Gallus gallus RPL26L1 (Large ribosomal subunit protein uL24) [A0A8V0Y4V6]

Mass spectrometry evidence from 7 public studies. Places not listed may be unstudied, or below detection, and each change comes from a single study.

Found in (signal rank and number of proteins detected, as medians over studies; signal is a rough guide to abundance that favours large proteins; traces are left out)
- chondrogenic micromass culture — no. 86 of 5900 (1 study)
- midbrain — no. 120 of 5800 (1 study)
- liver — no. 340 of 5300 (1 study)
- brain — no. 550 of 6300 (1 study)
- embryonic fibroblasts — no. 380 of 2300 (1 study)

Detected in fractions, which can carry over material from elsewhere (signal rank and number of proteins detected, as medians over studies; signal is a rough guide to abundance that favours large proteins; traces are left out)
- DT40 cells, chromatin — no. 660 of 4200 (1 study)

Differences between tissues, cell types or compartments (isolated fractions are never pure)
- migrasomes (collagen) vs cell body — Gallus gallus embryo cells — 2.4-fold higher (n=3)